Ozone versus air exposure: serum GC-MS metabolites in male C57BL/6J mice on normal drinking water

Mice drinking plain water breathed 2 ppm ozone or ambient air for three hours, and serum was collected a day later for gas chromatography-mass spectrometry. Ozone is a reactive oxidant gas that injures the lung lining and triggers airway hyperresponsiveness in mice.

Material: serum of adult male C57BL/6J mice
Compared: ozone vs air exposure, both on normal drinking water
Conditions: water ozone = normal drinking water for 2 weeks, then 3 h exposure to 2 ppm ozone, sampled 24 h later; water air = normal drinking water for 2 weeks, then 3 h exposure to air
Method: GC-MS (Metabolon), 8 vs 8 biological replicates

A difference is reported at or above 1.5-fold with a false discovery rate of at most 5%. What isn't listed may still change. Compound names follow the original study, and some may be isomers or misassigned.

Of 28 compounds compared, 1 was higher and 1 lower in “water ozone” than in “water air”.

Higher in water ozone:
Compound	Fold	Replicates agreeing
2-Hydroxyisobutyric acid	1.5-fold	8/8

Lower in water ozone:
Compound	Fold	Replicates agreeing
Erythritol	1.6-fold	8/8

After ozone, 2-hydroxyisobutyric acid rises 1.5-fold and erythritol falls 1.6-fold.